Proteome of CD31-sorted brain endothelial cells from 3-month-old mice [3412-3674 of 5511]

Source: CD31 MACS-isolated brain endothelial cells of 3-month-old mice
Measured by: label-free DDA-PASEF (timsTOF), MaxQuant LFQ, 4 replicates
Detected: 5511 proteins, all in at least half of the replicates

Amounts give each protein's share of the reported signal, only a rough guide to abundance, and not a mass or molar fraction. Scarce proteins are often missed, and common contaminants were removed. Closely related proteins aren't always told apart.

Tbc1d9b  37 ppm
Nfyc  37 ppm
Hbs1l  37 ppm
Wdr13  37 ppm
Znrd2  37 ppm
Kctd12b  37 ppm
Sp1  37 ppm
Tbl1xr1  37 ppm
Sh3bp4  37 ppm
Dnmt3a  37 ppm
Cpm  36 ppm
Taf10  36 ppm
Wasl  36 ppm
Srm  36 ppm
Tubgcp3  36 ppm
Pls1  36 ppm
Trappc10  36 ppm
Rpl22l1  36 ppm
Cep170  36 ppm
Tmem87b  36 ppm
Ctdp1  36 ppm
Xab2  36 ppm
Vps33a  36 ppm
Clpx  36 ppm
Rnf40  36 ppm
Spg21  36 ppm
Osmr  36 ppm
Rbm26  36 ppm
Ppil4  36 ppm
Lrp1b  36 ppm
Triap1  36 ppm
Bacc1  36 ppm
Rab24  36 ppm
Fut11  36 ppm
Poldip2  36 ppm
Lrch1  36 ppm
Echdc1  36 ppm
Strn4  36 ppm
Bmp2k  36 ppm
Vps53  36 ppm
H6pd  36 ppm
Afg1l  36 ppm
Os9  36 ppm
Agl  36 ppm
Otud6b  36 ppm
Itfg1  36 ppm
Cox7a2l  36 ppm
Sh3glb2  36 ppm
Ppp6r1  36 ppm
Nek9  36 ppm
Nhlrc3  36 ppm
Rab4a  36 ppm
Papss1  36 ppm
Atl1  36 ppm
Mrps5  36 ppm
Tbc1d10a  36 ppm
Tspan4  36 ppm
Pacsin1  35 ppm
Upf2  35 ppm
Trio  35 ppm
Wdr54  35 ppm
Trim27  35 ppm
Slc25a46  35 ppm
Fuca2  35 ppm
Ubl3  35 ppm
Ctsf  35 ppm
Gamt  35 ppm
Pdia5  35 ppm
Drap1  35 ppm
RO60  35 ppm
Trim47  35 ppm
Ppp1r13b  35 ppm
Aida  35 ppm
Hopx  35 ppm
Ifih1  35 ppm
Prg2  35 ppm
Mrpl37  35 ppm
Tmem229a  35 ppm
Smn1  35 ppm
Aprt  35 ppm
Mon2  35 ppm
Adcy6  35 ppm
Arsg  35 ppm
Col4a1  35 ppm
Nudcd3  35 ppm
Itpkb  35 ppm
Eif2ak2  35 ppm
Q9D7E4, UPF0449 protein C19orf25 homolog  35 ppm
Pcbp3  35 ppm
Tomm40l  35 ppm
Snx17  35 ppm
Tm9sf1  34 ppm
Gtf3c4  34 ppm
Supv3l1  34 ppm
Fam177a1  34 ppm
Tmppe  34 ppm
Ggps1  34 ppm
Trmt10c  34 ppm
Pcmtd1  34 ppm
Baiap2  34 ppm
Tbc1d10b  34 ppm
Scaf4  34 ppm
Mtres1  34 ppm
Arid1b  34 ppm
Stx2  34 ppm
Cdk11b  34 ppm
Cmtm5  34 ppm
Mrpl52  34 ppm
Ampd3  34 ppm
Fli1  34 ppm
Trrap  34 ppm
Mrc1  34 ppm
Prpf38a  34 ppm
Ppic  34 ppm
Alg1  34 ppm
Fbxo7  34 ppm
Usp47  34 ppm
Mtx3  34 ppm
Jak1  34 ppm
Tars2  34 ppm
Napb  34 ppm
Enah  34 ppm
Tradd  34 ppm
Mtmr12  34 ppm
Fbxo6  34 ppm
Srp19  34 ppm
Ptbp2  34 ppm
Chmp2b  34 ppm
Pygl  34 ppm
Ppm1b  34 ppm
Chmp2a  34 ppm
Col4a2  34 ppm
Drg2  34 ppm
Mrpl15  34 ppm
Crybg3  34 ppm
Dock7  34 ppm
Fam91a1  34 ppm
Sfxn2  34 ppm
Dctn6  34 ppm
Rmdn2  33 ppm
Abcb6  33 ppm
Abcc1  33 ppm
Epm2aip1  33 ppm
Fntb  33 ppm
Micu1  33 ppm
Zc3h14  33 ppm
Acp6  33 ppm
Acacb  33 ppm
Cd177  33 ppm
Elmod2  33 ppm
Ldb3  33 ppm
Usp10  33 ppm
Faah  33 ppm
Hkdc1  33 ppm
Hk2  33 ppm
Commd5  33 ppm
Pnpla8  33 ppm
Htt  33 ppm
Serinc3  33 ppm
Rap2a  33 ppm
Paip1  33 ppm
Pex3  33 ppm
Eef1a2  33 ppm
F13a1  33 ppm
Xpo5  33 ppm
Ppp4r3a  33 ppm
Dhx16  33 ppm
Tpbg  33 ppm
Ttyh2  33 ppm
Cars1  33 ppm
Abhd11  33 ppm
Aplp2  33 ppm
Vps13a  33 ppm
Spryd4  33 ppm
Sigmar1  33 ppm
Rab3gap2  33 ppm
QNG1  33 ppm
Cgn  33 ppm
Mmaa  33 ppm
Itgb4  33 ppm
Ushbp1  33 ppm
Tgfb1  33 ppm
Rfc2  33 ppm
Stub1  33 ppm
Dmac2l  33 ppm
Mgat2  33 ppm
Slc38a5  33 ppm
Dpf2  33 ppm
Erlec1  32 ppm
Bola2  32 ppm
Cdk5rap3  32 ppm
Bles03  32 ppm
Galns  32 ppm
Rb1cc1  32 ppm
Adnp  32 ppm
Abcb10  32 ppm
Atxn2  32 ppm
Uba7  32 ppm
Sorl1  32 ppm
Ano1  32 ppm
Fhl2  32 ppm
Slc2a3  32 ppm
Ensa  32 ppm
Rrp9  32 ppm
Fuca1  32 ppm
Mrpl19  32 ppm
Sptb  32 ppm
Lig3  32 ppm
Zdhhc17  32 ppm
Echdc2  32 ppm
Mrpl38  32 ppm
Rabgap1  32 ppm
Prkg1  32 ppm
Scyl2  32 ppm
Pank4  32 ppm
Sumf2  32 ppm
Mipep  32 ppm
Prtn3  32 ppm
Grap  32 ppm
Cux1  32 ppm
Agrn  32 ppm
Dlg3  32 ppm
Cwc22  31 ppm
Rnf214  31 ppm
Tmod2  31 ppm
Card19  31 ppm
Mif4gd  31 ppm
Kcnc3  31 ppm
Rpia  31 ppm
Atp10a  31 ppm
Tbk1  31 ppm
Smndc1  31 ppm
Arl15  31 ppm
Prcp  31 ppm
Rbm10  31 ppm
Hypk  31 ppm
Mios  31 ppm
Inppl1  31 ppm
Fen1  31 ppm
Trappc13  31 ppm
Commd8  31 ppm
Amacr  31 ppm
Pard3  31 ppm
Dtd1  31 ppm
Arl6  31 ppm
Nisch  31 ppm
Nol7  31 ppm
Dgkz  31 ppm
Ncbp2  31 ppm
Taok1  31 ppm
Gimap8  31 ppm
Gipc1  31 ppm
Snap29  31 ppm
Tmcc3  31 ppm
Trp53i11  31 ppm
Myo7a  31 ppm
Fam234a  31 ppm
F8a1  31 ppm
Exosc8  31 ppm
Aldh18a1  31 ppm
Pde5a  31 ppm
Rabl6  31 ppm
Ccm2  31 ppm